Replication factor C subunit 3 (Rfc3) in Rattus norvegicus

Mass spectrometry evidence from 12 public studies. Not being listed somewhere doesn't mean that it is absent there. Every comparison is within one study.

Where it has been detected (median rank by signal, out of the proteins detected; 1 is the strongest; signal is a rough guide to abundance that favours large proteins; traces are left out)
• heart primordium [#1400 of 7200 (1 study)]
• thymus [#1000 of 3800 (1 study)]
• R28 cells [#1400 of 4200 (1 study)]
• primitive heart tube [#1900 of 7100 (1 study)]
• astrocytes [#1400 of 3700 (1 study)]
• Sertoli cells [#1800 of 4400 (1 study)]
• spermatocytes [#1900 of 4300 (1 study)]
• INS-1E cells [#3100 of 10000 (1 study)]
• PC12 cells [#1900 of 3700 (2 studies, 1600 to 2300)]
• INS-1 cells [#2400 of 5000 (1 study)]
• cultured neuronal cells [#3100 of 6300 (1 study)]
• spermatids [#2600 of 4200 (1 study)]
• NR8383 cells [#3700 of 6000 (1 study)]

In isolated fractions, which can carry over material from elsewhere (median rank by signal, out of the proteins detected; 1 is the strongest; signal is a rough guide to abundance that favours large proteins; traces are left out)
• INS-1E cells, membranes [#2000 of 9300 (1 study)]

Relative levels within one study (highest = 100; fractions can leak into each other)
• fractions of INS-1E cells: membranes 100, whole 56, nucleus 55, cytoplasm 37

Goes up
• Tbx18 transduction vs GFP transduction, in neonatal rat ventricular myocytes in culture: 1.4x (n=5)

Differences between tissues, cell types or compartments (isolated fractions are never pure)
• cytoplasm vs total lysate, in Rattus norvegicus INS-1E cells: 1.9x lower (n=3)